# WD_REPEATS_REGION domain-containing protein (pwp-1), Caenorhabditis elegans

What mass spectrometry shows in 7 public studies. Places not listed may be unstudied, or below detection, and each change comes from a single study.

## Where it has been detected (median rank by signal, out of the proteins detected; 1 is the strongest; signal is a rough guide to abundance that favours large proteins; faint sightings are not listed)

- whole body | #1100 of 3500 (2 studies, 1100 to 1200)
- whole animal | #1600 of 4700 (2 studies, 1400 to 1800)
- embryo | #1300 of 1900 (1 study)

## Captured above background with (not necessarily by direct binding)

- unmodified C RNA bait vs beads only, in streptavidin bead pull-downs from gravid adult Caenorhabditis elegans lysate: quantified only in unmodified C (n=3)
- UFD-3 TurboID pull-down vs no TurboID control, in streptavidin pull-downs from Caenorhabditis elegans worms: quantified only in UFD-3 TurboID (n=3)